## Proteome of mouse bronchoalveolar lavage neutrophils after LPS-induced lung injury (1 to 232 of 4186)

Acute lung injury was induced in adult C57BL/6 mice by nebulised bacterial lipopolysaccharide (LPS), which recruits large numbers of neutrophils into the airspaces. The mice were then kept for 24 hours in room air or in a hypoxic chamber at 10% inspired oxygen. Neutrophils were recovered by bronchoalveolar lavage and purified on Percoll. This page pools both housing conditions to describe what these inflammatory lung neutrophils contain.

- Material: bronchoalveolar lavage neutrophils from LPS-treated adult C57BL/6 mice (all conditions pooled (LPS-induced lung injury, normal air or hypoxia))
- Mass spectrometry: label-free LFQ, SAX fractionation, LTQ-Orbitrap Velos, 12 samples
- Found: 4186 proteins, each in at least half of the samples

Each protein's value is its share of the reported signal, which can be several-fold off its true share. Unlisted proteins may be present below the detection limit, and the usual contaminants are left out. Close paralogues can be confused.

| gene | protein | abundance (ppm) |
| --- | --- | --- |
| Actb | Actin, cytoplasmic 1 | 87000 |
| Anxa1 | Annexin A1 | 31000 |
| H4c1 | Histone H4 | 27000 |
| S100a9 | Protein S100-A9 | 24000 |
| Myh9 | Myosin-9 | 23000 |
| H3c2 | Histone H3.2 | 19000 |
| Flna | Filamin-A | 17000 |
| Ltf | Lactotransferrin | 16000 |
| H1-4 | Histone H1.4 | 15000 |
| H2ac12/H2aj/H2ac15/… | Histone H2A type 1-H | 14000 |
| Pkm | Pyruvate kinase PKM | 14000 |
| Gapdh | Glyceraldehyde-3-phosphate dehydrogenase | 14000 |
| Lcp1 | Plastin-2 | 14000 |
| Tkt | Transketolase | 14000 |
| H2bc4/H2bc18/H2bc9/… | Histone H2B type 1-C/E/G | 11000 |
| Eno1 | Alpha-enolase | 11000 |
| Mpo | Myeloperoxidase | 11000 |
| Serpinb1a | Leukocyte elastase inhibitor A | 11000 |
| Chil3 | Chitinase-like protein 3 | 9700 |
| H1-3 | Histone H1.3 | 9700 |
| Actbl2 | Beta-actin-like protein 2 | 8200 |
| Tln1 | Talin-1 | 8000 |
| Cfl1 | Cofilin-1 | 7800 |
| Arhgdib | Rho GDP-dissociation inhibitor 2 | 7800 |
| Lta4h | Leukotriene A-4 hydrolase | 6800 |
| Pgd | 6-phosphogluconate dehydrogenase, decarboxylating | 6700 |
| Iqgap1 | Ras GTPase-activating-like protein IQGAP1 | 6300 |
| Coro1a | Coronin-1A | 6100 |
| H1-5 | Histone H1.5 | 6100 |
| Gpi | Glucose-6-phosphate isomerase | 6000 |
| Cap1 | Adenylyl cyclase-associated protein 1 | 6000 |
| Itgb2 | Integrin beta-2 | 6000 |
| Hmgb2 | High mobility group protein B2 | 5800 |
| Hspa8 | Heat shock cognate 71 kDa protein | 5600 |
| Actn1 | Alpha-actinin-1 | 5300 |
| Vim | Vimentin | 4900 |
| Ngp | Neutrophilic granule protein | 4900 |
| Pgk1 | Phosphoglycerate kinase 1 | 4900 |
| Aldoa | Fructose-bisphosphate aldolase A | 4600 |
| Camp | Cathelicidin antimicrobial peptide | 4500 |
| S100a8 | Protein S100-A8 | 4300 |
| Itgam | Integrin alpha-M | 4200 |
| Pfn1 | Profilin-1 | 4200 |
| H1-2 | Histone H1.2 | 3900 |
| Taldo1 | Transaldolase | 3900 |
| Anxa2 | Annexin A2 | 3900 |
| Pygl | Glycogen phosphorylase, liver form | 3800 |
| Prdx5 | Peroxiredoxin-5, mitochondrial | 3700 |
| G6pdx | Glucose-6-phosphate 1-dehydrogenase X | 3600 |
| Pgam1 | Phosphoglycerate mutase 1 | 3500 |
| Vcl | Vinculin | 3500 |
| Kxd1 | Ubiquitin-60S ribosomal protein L40 | 3400 |
| Aldh2 | Aldehyde dehydrogenase, mitochondrial | 3200 |
| Ywhaz | 14-3-3 protein zeta/delta | 3100 |
| Ldha | L-lactate dehydrogenase A chain | 3000 |
| Msn | Moesin | 3000 |
| Cltc | Clathrin heavy chain 1 | 2800 |
| Pdia3 | Protein disulfide-isomerase A3 | 2800 |
| Cd177 | CD177 antigen | 2800 |
| Syne1 | Nesprin-1 | 2700 |
| Hk3 | Hexokinase-3 | 2700 |
| Gnai2 | Guanine nucleotide-binding protein G(i) subunit alpha-2 | 2600 |
| Wdr1 | WD repeat-containing protein 1 | 2600 |
| Elane | Neutrophil elastase | 2600 |
| Ppia | Peptidyl-prolyl cis-trans isomerase A | 2600 |
| Gsn | Gelsolin | 2500 |
| Arpc1b | Actin-related protein 2/3 complex subunit 1B | 2400 |
| Hsp90ab1 | Heat shock protein HSP 90-beta | 2400 |
| Tpi1 | Triosephosphate isomerase | 2400 |
| Eef1a1/Eef1a2 | Elongation factor 1-alpha 1 | 2400 |
| Lyz2 | Lysozyme C-2 | 2400 |
| Tubb4b | Tubulin beta-4B chain | 2300 |
| Hnrnpa2b1 | Heterogeneous nuclear ribonucleoproteins A2/B1 | 2300 |
| Adpgk | ADP-dependent glucokinase | 2200 |
| Eef2 | Elongation factor 2 | 2200 |
| Rac2 | Ras-related C3 botulinum toxin substrate 2 | 2200 |
| Gsr | Glutathione reductase, mitochondrial | 2200 |
| Sun2 | SUN domain-containing protein 2 | 2000 |
| Anxa11 | Annexin A11 | 2000 |
| Ptpn6 | Tyrosine-protein phosphatase non-receptor type 6 | 2000 |
| Gstm1 | Glutathione S-transferase Mu 1 | 2000 |
| Arpc2 | Actin-related protein 2/3 complex subunit 2 | 1900 |
| Capzb | F-actin-capping protein subunit beta | 1900 |
| Alb | Albumin | 1900 |
| Actn4 | Alpha-actinin-4 | 1900 |
| Lmnb1 | Lamin-B1 | 1900 |
| Actr3 | Actin-related protein 3 | 1800 |
| Lcn2 | Neutrophil gelatinase-associated lipocalin | 1800 |
| Dstn | Destrin | 1800 |
| Capza1 | F-actin-capping protein subunit alpha-1 | 1800 |
| Gdi2 | Rab GDP dissociation inhibitor beta | 1800 |
| Txn | Thioredoxin | 1800 |
| C3 | Complement C3 | 1800 |
| Pnp | Purine nucleoside phosphorylase | 1700 |
| Hspa5 | Endoplasmic reticulum chaperone BiP | 1700 |
| Hmgb1 | High mobility group protein B1 | 1700 |
| Prtn3 | Myeloblastin | 1700 |
| Gda | Guanine deaminase | 1700 |
| Anxa3 | Annexin A3 | 1700 |
| Cotl1 | Coactosin-like protein | 1600 |
| Vcp | Transitional endoplasmic reticulum ATPase | 1600 |
| Tuba1b | Tubulin alpha-1B chain | 1600 |
| Ywhae | 14-3-3 protein epsilon | 1600 |
| Tpm3 | Tropomyosin alpha-3 chain | 1500 |
| Sptan1 | Spectrin alpha chain, non-erythrocytic 1 | 1500 |
| Hbb-b1 | Hemoglobin subunit beta-1 | 1500 |
| Ostf1 | Osteoclast-stimulating factor 1 | 1500 |
| P4hb | Protein disulfide-isomerase | 1500 |
| Ncf2 | Neutrophil cytosol factor 2 | 1400 |
| Padi4 | Protein-arginine deiminase type-4 | 1400 |
| Capg | Macrophage-capping protein | 1400 |
| Calr | Calreticulin | 1300 |
| Clic1 | Chloride intracellular channel protein 1 | 1300 |
| Uba1 | Ubiquitin-like modifier-activating enzyme 1 | 1300 |
| Actr2 | Actin-related protein 2 | 1300 |
| Ftl1 | Ferritin light chain 1 | 1300 |
| H2az2/H2az1 | Histone H2A.V | 1300 |
| Twf2 | Twinfilin-2 | 1300 |
| Mdh2 | Malate dehydrogenase, mitochondrial | 1300 |
| Ncf1 | Neutrophil cytosol factor 1 | 1300 |
| Cse1l | Exportin-2 | 1300 |
| Dync1h1 | Cytoplasmic dynein 1 heavy chain 1 | 1200 |
| Rhog | Rho-related GTP-binding protein RhoG | 1200 |
| Sptbn1 | Spectrin beta chain, non-erythrocytic 1 | 1200 |
| Vasp | Vasodilator-stimulated phosphoprotein | 1200 |
| Lsp1 | Lymphocyte-specific protein 1 | 1200 |
| Ran/Rasl2-9 | GTP-binding nuclear protein Ran | 1200 |
| Plec | Plectin | 1200 |
| Fermt3 | Fermitin family homolog 3 | 1200 |
| Rab7a | Ras-related protein Rab-7a | 1200 |
| Arhgdia | Rho GDP-dissociation inhibitor 1 | 1200 |
| Ncf4 | Neutrophil cytosol factor 4 | 1100 |
| Arpc4 | Actin-related protein 2/3 complex subunit 4 | 1100 |
| Cyrib | CYFIP-related Rac1 interactor B | 1100 |
| Gnb2 | Guanine nucleotide-binding protein G(I)/G(S)/G(T) subunit beta-2 | 1100 |
| Myl6 | Myosin light polypeptide 6 | 1100 |
| Ctsg | Cathepsin G | 1100 |
| Hsp90aa1 | Heat shock protein HSP 90-alpha | 1100 |
| Lbr | Delta(14)-sterol reductase LBR | 1100 |
| Myo1f | Unconventional myosin-If | 1100 |
| Capn1 | Calpain-1 catalytic subunit | 1000 |
| Capza2 | F-actin-capping protein subunit alpha-2 | 1000 |
| Hsp90b1 | Endoplasmin | 1000 |
| Atp5f1b | ATP synthase F(1) complex catalytic subunit beta, mitochondrial | 1000 |
| Rab11b/Rab11a | Ras-related protein Rab-11B | 1000 |
| Hcls1 | Hematopoietic lineage cell-specific protein | 980 |
| Samhd1 | Deoxynucleoside triphosphate triphosphohydrolase SAMHD1 | 980 |
| Rab6a | Ras-related protein Rab-6A | 960 |
| Ehd1 | EH domain-containing protein 1 | 930 |
| Ptprc | Receptor-type tyrosine-protein phosphatase C | 920 |
| Dars1 | Aspartate--tRNA ligase, cytoplasmic | 910 |
| Cybb | NADPH oxidase 2 | 910 |
| Atp5f1a | ATP synthase F(1) complex subunit alpha, mitochondrial | 900 |
| Macroh2a1 | Core histone macro-H2A.1 | 880 |
| Pnkp | Bifunctional polynucleotide phosphatase/kinase | 860 |
| Efhd2 | EF-hand domain-containing protein D2 | 850 |
| Alox5 | Polyunsaturated fatty acid 5-lipoxygenase | 830 |
| H1-1 | Histone H1.1 | 820 |
| Cpne3 | Copine-3 | 810 |
| Ywhab | 14-3-3 protein beta/alpha | 800 |
| Cdc42 | Cell division control protein 42 homolog | 800 |
| Myl12b | Myosin regulatory light chain 12B | 780 |
| Psma5 | Proteasome subunit alpha type-5 | 780 |
| Ppp2r1a | Serine/threonine-protein phosphatase 2A 65 kDa regulatory subunit A alpha isoform | 780 |
| Tubb5 | Tubulin beta-5 chain | 770 |
| Hnrnpa3 | Heterogeneous nuclear ribonucleoprotein A3 | 770 |
| Atp2a3 | Sarcoplasmic/endoplasmic reticulum calcium ATPase 3 | 760 |
| Pcbp1 | Poly(rC)-binding protein 1 | 730 |
| Ppp1ca | Serine/threonine-protein phosphatase PP1-alpha catalytic subunit | 720 |
| Hnrnpd | Heterogeneous nuclear ribonucleoprotein D0 | 720 |
| Cd14 | Monocyte differentiation antigen CD14 | 720 |
| Rhoa | Transforming protein RhoA | 710 |
| Prdx6 | Peroxiredoxin-6 | 710 |
| Rap1b | Ras-related protein Rap-1b | 710 |
| Syk | Tyrosine-protein kinase SYK | 700 |
| Canx | Calnexin | 700 |
| Ywhah | 14-3-3 protein eta | 690 |
| Alox5ap | Arachidonate 5-lipoxygenase-activating protein | 690 |
| Niban1 | Protein Niban 1 | 680 |
| Hba | Hemoglobin subunit alpha | 670 |
| Adss1 | Adenylosuccinate synthetase isozyme 1 | 660 |
| Nme2 | Nucleoside diphosphate kinase B | 650 |
| Msra | Mitochondrial peptide methionine sulfoxide reductase | 650 |
| Coro7 | Coronin-7 | 650 |
| Eef1d | Elongation factor 1-delta | 650 |
| Rnh1 | Ribonuclease inhibitor | 640 |
| Xdh | Xanthine dehydrogenase/oxidase | 640 |
| Cstdc4 | Cystatin domain containing 4 | 640 |
| Psme1 | Proteasome activator complex subunit 1 | 640 |
| Ncl | Nucleolin | 640 |
| Eif5a | Eukaryotic translation initiation factor 5A-1 | 620 |
| Fmnl1 | Formin-like protein 1 | 620 |
| Plcg2 | 1-phosphatidylinositol 4,5-bisphosphate phosphodiesterase gamma-2 | 610 |
| Idh1 | Isocitrate dehydrogenase [NADP] cytoplasmic | 600 |
| Dock2 | Dedicator of cytokinesis protein 2 | 600 |
| Nherf1 | Na(+)/H(+) exchange regulatory cofactor NHE-RF1 | 570 |
| Fth1 | Ferritin heavy chain | 570 |
| Atp6v0c | V-type proton ATPase 16 kDa proteolipid subunit c | 570 |
| Eif4a1 | Eukaryotic initiation factor 4A-I | 560 |
| Hnrnpk | Heterogeneous nuclear ribonucleoprotein K | 560 |
| Atp6v1a | V-type proton ATPase catalytic subunit A | 550 |
| Mdh1 | Malate dehydrogenase, cytoplasmic | 550 |
| Lgals3 | Galectin-3 | 550 |
| Sub1 | Activated RNA polymerase II transcriptional coactivator p15 | 540 |
| Atp6v1b2 | V-type proton ATPase subunit B, brain isoform | 540 |
| Rps6ka1 | Ribosomal protein S6 kinase alpha-1 | 540 |
| Dbnl | Drebrin-like protein | 540 |
| Hp | Haptoglobin | 530 |
| Cct2 | T-complex protein 1 subunit beta | 530 |
| Anp32b | Acidic leucine-rich nuclear phosphoprotein 32 family member B | 530 |
| Psmb1 | Proteasome subunit beta type-1 | 530 |
| Plek | Pleckstrin | 530 |
| Pak2 | Serine/threonine-protein kinase PAK 2 | 520 |
| Hnrnpl | Heterogeneous nuclear ribonucleoprotein L | 520 |
| Arhgef1 | Rho guanine nucleotide exchange factor 1 | 520 |
| Rab5c | Ras-related protein Rab-5C | 520 |
| Acod1 | Cis-aconitate decarboxylase | 510 |
| Dnm2 | Dynamin-2 | 510 |
| Arrb2 | Beta-arrestin-2 | 510 |
| Hnrnpu | Heterogeneous nuclear ribonucleoprotein U | 500 |
| Anxa5 | Annexin A5 | 480 |
| Ada | Adenosine deaminase | 480 |
| Tcp1 | T-complex protein 1 subunit alpha | 480 |
| Grb2 | Growth factor receptor-bound protein 2 | 480 |
| Cbx3 | Chromobox protein homolog 3 | 470 |
| Hexb | Beta-hexosaminidase subunit beta | 470 |
| Nampt | Nicotinamide phosphoribosyltransferase | 460 |
| Slc25a5 | ADP/ATP translocase 2 | 460 |
| Copa | Coatomer subunit alpha | 460 |
| Vars1 | Valine--tRNA ligase | 460 |
| Ddx5 | Probable ATP-dependent RNA helicase DDX5 | 460 |
| Ezr | Ezrin | 460 |

Granule cargo is prominent near the top, including lactotransferrin, myeloperoxidase, cathelicidin and neutrophilic granule protein, along with S100-A8/A9, annexin A1 and many histones, which suits a granulocyte with a large, lobed nucleus. Glycolytic enzymes and pentose phosphate pathway enzymes (transketolase, 6-phosphogluconate dehydrogenase, glucose-6-phosphate dehydrogenase, transaldolase) also rank high, in line with the neutrophil's reliance on glycolysis and on NADPH for the oxidative burst. Chitinase-like protein 3 (Ym1) is abundant; mouse neutrophils carry it, though alveolar macrophages in the lavage also make it.